**Mus musculus Peptidyl-prolyl cis-trans isomerase FKBP3 (Fkbp3) (entries 1 to 235 of 471)**

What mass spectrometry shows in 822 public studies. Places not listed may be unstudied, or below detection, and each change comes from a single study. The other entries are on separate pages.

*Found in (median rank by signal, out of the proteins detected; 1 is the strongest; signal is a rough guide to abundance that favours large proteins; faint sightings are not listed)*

hippocampal CA pyramidal cell layer — no. 92 of 3800 (1 study)
spermatocytes — no. 170 of 7000 (1 study)
CGR8 cells — no. 160 of 6000 (1 study)
small cell lung cancer cells — no. 160 of 5700 (1 study)
dentate gyrus granule cell layer — no. 140 of 3700 (1 study)
pluripotent stem cells — no. 250 of 7000 (1 study)
BV-2 cells — no. 240 of 6000 (5 studies, 220 to 360)
neuroblastoma tumor — no. 300 of 8200 (2 studies, 260 to 330)
muscle-tendon junction — no. 200 of 3400 (1 study)
neocortex — no. 250 of 5100 (1 study)
skin fibroblasts — no. 270 of 5400 (1 study)
head — no. 300 of 5800 (1 study)
embryonic cerebral cortex — no. 310 of 6200 (2 studies, 220 to 410)
spermatogonia — no. 320 of 5900 (2 studies, 250 to 390)
thoracic aorta — no. 370 of 7900 (1 study)
cardiac outflow tract — no. 330 of 6200 (1 study)
posterior presomitic mesoderm — no. 360 of 7400 (1 study)
retinal progenitor cells — no. 300 of 4700 (1 study)
anterior presomitic mesoderm — no. 380 of 7500 (1 study)
dorsal root ganglion — no. 390 of 7900 (3 studies, 300 to 2300)
lens — no. 240 of 3100 (2 studies, 160 to 330)
embryonic stem cells — no. 310 of 4900 (26 studies, middle half 220 to 410)
somites — no. 380 of 7500 (1 study)
peripheral nerve — no. 240 of 2900 (1 study)
rectus femoris muscle — no. 250 of 2700 (1 study)
midbrain — no. 350 of 5100 (1 study)
IMG microglial cells — no. 430 of 7700 (2 studies, 310 to 550)
pancreatic cancer cells — no. 420 of 7100 (1 study)
forebrain excitatory neurons — no. 340 of 4700 (1 study)
gastruloids — no. 360 of 5000 (1 study)
neural stem cells — no. 330 of 4000 (3 studies, 170 to 650)
Hoxb8 progenitor cells — no. 360 of 4800 (1 study)
neural progenitor cells — no. 260 of 2400 (3 studies, 180 to 260)
diaphragm — no. 420 of 6100 (1 study)
skeletal muscle — no. 310 of 3200 (17 studies, middle half 230 to 510)
mast cells — no. 450 of 6600 (1 study)
soleus muscle — no. 370 of 4200 (7 studies, 280 to 510)
BMA3.1A7 cells — no. 420 of 5500 (1 study)
forearm bone — no. 470 of 6400 (1 study)
CD4+ T cells — no. 460 of 6100 (9 studies, middle half 300 to 680)
pelvis — no. 470 of 6100 (1 study)
CD8+ T cells — no. 500 of 6500 (15 studies, middle half 400 to 670)
cortical cultures — no. 320 of 2700 (2 studies, 94 to 550)
lung adenocarcinoma cells — no. 470 of 5500 (1 study)
peritoneal macrophages — no. 530 of 6800 (1 study)
pre-B cells — no. 360 of 3000 (2 studies, 220 to 490)
inhibitory forebrain neurons — no. 400 of 3800 (1 study)
oocytes — no. 390 of 3600 (5 studies, 280 to 1200)
left ventricle — no. 450 of 4700 (6 studies, 320 to 530)
cytotoxic T cells — no. 530 of 6600 (5 studies, 500 to 570)
spinal cord neural stem cells — no. 480 of 5400 (1 study)
activated splenocytes — no. 470 of 5000 (1 study)
LM3 cells — no. 500 of 5800 (1 study)
right ventricle — no. 460 of 4800 (4 studies, 320 to 570)
Neuro-2a cells — no. 490 of 5200 (4 studies, 290 to 520)
blood progenitor cells — no. 620 of 8300 (1 study)
embryo head — no. 590 of 7400 (1 study)
tibialis anterior muscle — no. 300 of 1900 (4 studies, 240 to 320)
ovary — no. 580 of 6900 (2 studies, 290 to 860)
muscle — no. 410 of 3500 (2 studies, 370 to 450)
hematopoietic progenitor cells — no. 570 of 6600 (1 study)
pancreatic epithelial cells — no. 530 of 5400 (1 study)
NIH-3T3 cells — no. 470 of 4300 (9 studies, middle half 370 to 790)
NSC-34 cells — no. 580 of 6300 (1 study)
tail tendon — no. 360 of 2300 (1 study)
renal proximal tubule cells — no. 340 of 2000 (1 study)
orthotopic ovarian tumor — no. 230 of 930 (1 study)
fetal liver HSPCs — no. 460 of 3800 (1 study)
lung tumor — no. 530 of 5000 (2 studies, 400 to 660)
quadriceps muscle — no. 420 of 3100 (3 studies, 270 to 440)
lineage-negative bone marrow cells — no. 480 of 4000 (1 study)
γδT17 cells — no. 590 of 6100 (1 study)
thymus — no. 670 of 7800 (3 studies, 530 to 1100)
gastrocnemius muscle — no. 390 of 2700 (7 studies, 240 to 870)
bone marrow pro/pre-B cells — no. 490 of 4200 (1 study)
left atrium — no. 550 of 5300 (2 studies, 320 to 790)
round spermatids — no. 610 of 6100 (2 studies, 600 to 620)
spinal cord stem cell cultures — no. 560 of 4900 (1 study)
heart — no. 470 of 3400 (36 studies, middle half 420 to 580)
heart left ventricle — no. 440 of 2900 (7 studies, 180 to 1400)
pancreas — no. 580 of 4800 (4 studies, 550 to 810)
extensor digitorum longus muscle — no. 490 of 3400 (2 studies, 370 to 600)
cortical cultures (Mus musculus with Human alphaherpesvirus 1) — no. 540 of 4100 (1 study)
B16-F10 cells — no. 720 of 7400 (1 study)
RAW264.7 cells (Mus musculus with Streptococcus suis) — no. 450 of 2800 (1 study)
marginal zone B cells — no. 590 of 4900 (1 study)
blood myeloid cells — no. 660 of 6000 (1 study)
splenic marginal zone B cells — no. 590 of 4900 (1 study)
lymph node T cells — no. 710 of 7000 (1 study)
Renca cells — no. 260 of 920 (1 study)
tenocytes — no. 680 of 6200 (1 study)
right atrium — no. 640 of 5500 (2 studies, 350 to 930)
immortalized bone marrow-derived macrophages — no. 580 of 4400 (5 studies, 200 to 660)
naive CD8+ T cells — no. 610 of 4700 (2 studies, 570 to 640)
activated T cells — no. 420 of 2300 (1 study)
Y1 cells — no. 520 of 3400 (1 study)
J774A.1 cells — no. 680 of 5900 (1 study)
splenic red pulp macrophages — no. 720 of 6400 (1 study)
RAW264.7 cells — no. 630 of 4900 (5 studies, 380 to 750)
calvarial osteoblasts — no. 650 of 4800 (1 study)
femur — no. 570 of 3700 (2 studies, 400 to 750)
natural killer cells — no. 640 of 4600 (2 studies, 330 to 950)
T-cell blasts — no. 610 of 4100 (1 study)
embryo — no. 700 of 5400 (2 studies, 550 to 860)
CLU177 cells — no. 620 of 4100 (1 study)
LSK hematopoietic stem and progenitor cells — no. 370 of 1500 (1 study)
muscle stem cells — no. 730 of 5900 (2 studies, 440 to 1000)
Paneth cells (Mus musculus with Salmonella enterica) — no. 660 of 4600 (1 study)
blastocyst — no. 650 of 4400 (3 studies, 530 to 930)
Paneth cells — no. 660 of 4600 (1 study)
activated B cells — no. 870 of 7800 (2 studies, 770 to 970)
Hoxb8-FL cells — no. 510 of 2600 (1 study)
Th17 cells — no. 670 of 4600 (2 studies, 620 to 720)
Pfa1 embryonic fibroblasts — no. 440 of 1900 (1 study)
spleen — no. 780 of 6100 (13 studies, middle half 740 to 1100)
GT1-7 cells — no. 610 of 3700 (1 study)
kidney tubules — no. 790 of 6100 (2 studies, 710 to 870)
hepatoma cells — no. 940 of 8600 (1 study)
B16 cells — no. 760 of 5600 (1 study)
C2C12 cells — no. 810 of 6100 (2 studies, 780 to 840)
cultured hippocampal neurons — no. 700 of 4400 (1 study)
tendon — no. 570 of 3000 (2 studies, 460 to 680)
flexor digitorum brevis muscle — no. 430 of 1700 (1 study)
visceral adipose tissue — no. 850 of 6300 (2 studies, 820 to 870)
cortico-hippocampal neurons — no. 660 of 3800 (1 study)
intestine — no. 930 of 7600 (3 studies, 340 to 1000)
cultured microglia — no. 900 of 7000 (1 study)
mammary tumor cells — no. 570 of 2800 (2 studies, 440 to 690)
LLC cells — no. 810 of 5500 (1 study)
paw skin — no. 910 of 6900 (2 studies, 880 to 940)
spleen B cells — no. 850 of 5900 (2 studies, 720 to 980)
T cells — no. 790 of 5100 (4 studies, 330 to 1100)
cardiac endothelial cells — no. 510 of 2100 (1 study)
MPC3 cells — no. 560 of 2500 (1 study)
cancer-associated fibroblasts — no. 840 of 5500 (1 study)
sciatic nerve — no. 840 of 5500 (6 studies, 190 to 1900)
Ba/F3 cells — no. 800 of 4900 (3 studies, 590 to 910)
reprogrammed hepatocytes — no. 710 of 3800 (1 study)
induced regulatory T cells — no. 720 of 3800 (1 study)
B cells — no. 900 of 6000 (3 studies, 740 to 2700)
testis — no. 840 of 5200 (9 studies, middle half 660 to 1200)
blood basophils — no. 710 of 3700 (1 study)
preMegE bone marrow progenitors — no. 760 of 4200 (1 study)
subcutaneous adipose tissue — no. 930 of 6200 (2 studies, 820 to 1000)
submandibular gland — no. 730 of 3900 (1 study)
cortical neurons (Mus musculus with West Nile virus) — no. 830 of 4800 (1 study)
prostate — no. 660 of 3100 (2 studies, 500 to 830)
forepaw — no. 700 of 3500 (1 study)
Hoxb8-derived macrophages — no. 860 of 5100 (2 studies, 760 to 960)
preCFU-E bone marrow progenitors — no. 800 of 4400 (1 study)
neural retina — no. 940 of 6200 (2 studies, 700 to 1200)
pancreatic islets — no. 910 of 5700 (6 studies, 510 to 1800)
iKras PDAC cells — no. 860 of 5100 (1 study)
hippocampal neurons — no. 1000 of 7300 (2 studies, 720 to 1300)
triceps brachii muscle — no. 540 of 2000 (1 study)
NCU10K cells — no. 730 of 3600 (1 study)
retina — no. 820 of 4400 (13 studies, middle half 620 to 960)
AML cells — no. 920 of 5600 (1 study)
Hepa 1-6 cells — no. 960 of 6100 (2 studies, 670 to 1300)
bone marrow inflammatory monocytes — no. 1000 of 6700 (1 study)
brainstem — no. 870 of 5000 (2 studies, 560 to 1200)
leukemia stem cells — no. 970 of 6100 (2 studies, 890 to 1000)
kidney glomerulus — no. 1200 of 8800 (1 study)
osteoclasts — no. 750 of 3400 (1 study)
bEnd.3 cells — no. 930 of 5300 (2 studies, 860 to 1000)
primary hepatocytes — no. 910 of 4900 (2 studies, 690 to 1100)
mIMCD-3 cells — no. 920 of 5100 (2 studies, 870 to 960)
MutuDC cells — no. 1000 of 6400 (1 study)
cortical neurons — no. 960 of 5200 (8 studies, middle half 620 to 1600)
small intestine — no. 1000 of 6000 (2 studies, 860 to 1200)
cardiomyocytes — no. 570 of 1800 (3 studies, 470 to 650)
primary myoblasts — no. 960 of 5000 (2 studies, 720 to 1200)
calvaria — no. 920 of 4600 (1 study)
intestinal organoids — no. 920 of 4600 (3 studies, 760 to 960)
embryonic fibroblasts — no. 950 of 4800 (26 studies, middle half 740 to 1200)
EpH4 cells — no. 580 of 1800 (1 study)
C2C12 myotubes — no. 840 of 3700 (4 studies, 390 to 1800)
large intestine — no. 1200 of 7300 (1 study)
MEF cells — no. 1000 of 5100 (1 study)
cortex — no. 900 of 4200 (3 studies, 510 to 1300)
cortical astrocytes — no. 870 of 3900 (2 studies, 370 to 1400)
hematopoietic stem cells — no. 550 of 1500 (3 studies, 490 to 640)
mini-oocytes — no. 1100 of 6000 (1 study)
circle of Willis — no. 900 of 4000 (1 study)
sublingual gland — no. 890 of 3900 (1 study)
glomeruli — no. 1400 of 9700 (1 study)
Pfa1 cells — no. 920 of 4100 (1 study)
spleen T cells — no. 840 of 3300 (1 study)
Th2 cells — no. 1200 of 7200 (2 studies, 570 to 1900)
kidney — no. 1000 of 5100 (25 studies, middle half 930 to 1200)
pericytes — no. 1000 of 5000 (1 study)
immortalized macrophages — no. 1000 of 4900 (1 study)
naive CD4+ T cells — no. 870 of 3500 (4 studies, 550 to 1300)
epididymal white adipose tissue — no. 1000 of 4800 (5 studies, 740 to 2400)
muscle satellite cells — no. 770 of 2700 (1 study)
3T3-L1 adipocytes — no. 810 of 3000 (1 study)
podocytes — no. 1100 of 5500 (2 studies, 460 to 1700)
splenic CD4+ T cells — no. 620 of 1700 (1 study)
oocytes and preimplantation embryos — no. 770 of 2600 (1 study)
kidney medullary cells — no. 990 of 4200 (1 study)
MIN6 cells — no. 1200 of 5600 (2 studies, 500 to 1800)
lung fibroblasts — no. 1300 of 7100 (1 study)
macrophages — no. 1100 of 5500 (2 studies, 920 to 1400)
back skin — no. 930 of 3600 (1 study)
granulosa cells — no. 880 of 3200 (1 study)
synovial fluid cells — no. 870 of 3100 (1 study)
liver — no. 1100 of 4500 (93 studies, middle half 820 to 1300)
peritoneal exudate cells — no. 1100 of 4700 (1 study)
microglia — no. 1100 of 5200 (9 studies, middle half 900 to 1200)
kidney abscess (Mus musculus with Staphylococcus aureus) — no. 720 of 2100 (1 study)
heart infarct border zone — no. 860 of 2900 (1 study)
cochlea — no. 620 of 1500 (1 study)
suprachiasmatic nucleus — no. 620 of 1500 (1 study)
cerebral cortex — no. 1100 of 5000 (13 studies, middle half 750 to 1500)
stomach — no. 1400 of 7700 (3 studies, 710 to 1600)
gonadal adipose tissue — no. 1300 of 6400 (1 study)
bone marrow — no. 1100 of 4400 (4 studies, 700 to 1600)
brown adipose tissue — no. 1100 of 4300 (11 studies, middle half 780 to 1300)
AML12 cells — no. 1000 of 4100 (3 studies, 950 to 1200)
primary neurons — no. 1600 of 9200 (1 study)
fibroblasts — no. 1300 of 6400 (2 studies, 1300 to 1400)
abscess interface (Mus musculus with Staphylococcus aureus) — no. 780 of 2200 (1 study)
brain — no. 1200 of 5000 (43 studies, middle half 1000 to 1700)
spinal cord — no. 970 of 3400 (4 studies, 630 to 1500)
KPK cells — no. 1000 of 3700 (1 study)
subcutaneous white adipose tissue — no. 1300 of 6100 (3 studies, 920 to 1500)
jejunum — no. 1400 of 6700 (2 studies, 1100 to 1700)
MII oocytes — no. 1200 of 5200 (3 studies, 1100 to 2800)
8-cell embryo — no. 1100 of 3900 (2 studies, 1000 to 1100)
KP-1 cells — no. 1000 of 3600 (1 study)
frontal cortex — no. 1300 of 5400 (2 studies, 1100 to 1400)
C2C12 myoblasts — no. 720 of 1700 (1 study)
morula — no. 1200 of 4300 (2 studies, 1000 to 1300)
cortical GFP-negative cells — no. 1100 of 3900 (2 studies, 1000 to 1200)
bone marrow neutrophils — no. 1100 of 4000 (3 studies, 1000 to 1200)